Title: Drosophila melanogaster CG7006 60S ribosome subunit biogenesis protein NIP7 homolog

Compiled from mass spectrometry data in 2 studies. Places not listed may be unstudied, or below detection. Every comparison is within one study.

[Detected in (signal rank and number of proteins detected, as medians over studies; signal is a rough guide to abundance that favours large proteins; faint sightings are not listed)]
  S2R+ cells  rank 2200 of 4200 (1 study)

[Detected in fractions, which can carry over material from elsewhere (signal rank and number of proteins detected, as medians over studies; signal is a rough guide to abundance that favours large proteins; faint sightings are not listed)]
  embryo, nucleus  rank 590 of 3600 (1 study)

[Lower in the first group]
  Fl(2)d knockdown vs lacZ control knockdown, in Drosophila S2R+ cells: 1.6× (n=4)